== Danio rerio pofut1 GDP-fucose protein O-fucosyltransferase 1 [F1R676] ==

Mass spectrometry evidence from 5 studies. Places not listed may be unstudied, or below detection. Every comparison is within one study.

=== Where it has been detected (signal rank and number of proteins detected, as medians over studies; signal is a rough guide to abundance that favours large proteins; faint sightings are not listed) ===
- PAC2 cells  #1000 of 6400 (1 study)
- embryo  #1100 of 3800 (1 study)
- liver  #2300 of 5200 (1 study)
- atrium  #3200 of 5300 (1 study)
- ventricle  #3500 of 5000 (1 study)
- larval trunk  #3800 of 5700 (1 study)